Vigilin (Hdlbp), Cricetulus griseus

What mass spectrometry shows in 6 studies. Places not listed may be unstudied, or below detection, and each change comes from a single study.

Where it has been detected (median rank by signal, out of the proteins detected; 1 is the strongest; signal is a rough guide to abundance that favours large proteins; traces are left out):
- CHO-K1 cells: #63 of 3000 (5 studies, 40 to 340)
- CHO-K1GS cells: #110 of 4700 (1 study)
- CHO cells: #120 of 1100 (1 study)

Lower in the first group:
- non-antibody-producing CHO-K1GS cells grown in shake-flask culture | stationary phase (168 h) vs exponential growth phase (96 h) | 1.7-fold (n=4)